## Gallus gallus FKBP11 Peptidylprolyl isomerase [A0A1D5NYW5]

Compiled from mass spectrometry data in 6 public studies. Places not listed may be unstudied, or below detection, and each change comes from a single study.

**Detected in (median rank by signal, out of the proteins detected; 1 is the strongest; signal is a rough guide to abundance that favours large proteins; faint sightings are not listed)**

- liver | rank 230 of 5300 (1 study)
- embryonic fibroblasts | rank 490 of 2300 (1 study)
- chondrogenic micromass culture | rank 1700 of 5900 (1 study)
- midbrain | rank 2400 of 5800 (1 study)
- brain | rank 2700 of 6300 (1 study)

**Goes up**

- day 15 vs day 1 of chondrogenic culture, in chondrogenic micromass cultures from chicken embryonic limb bud chondroprogenitor cells: 4.8-fold (n=3)
- day 6 vs day 1 of chondrogenic culture, in chondrogenic micromass cultures from chicken embryonic limb bud chondroprogenitor cells: 2.7-fold (n=3)

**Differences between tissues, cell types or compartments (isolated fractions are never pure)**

- migrasomes (collagen) vs cell body, in Gallus gallus embryo cells: 2.4-fold higher (n=3)
- migrasomes (trypsin) vs cell body, in Gallus gallus embryo cells: 2-fold higher (n=2)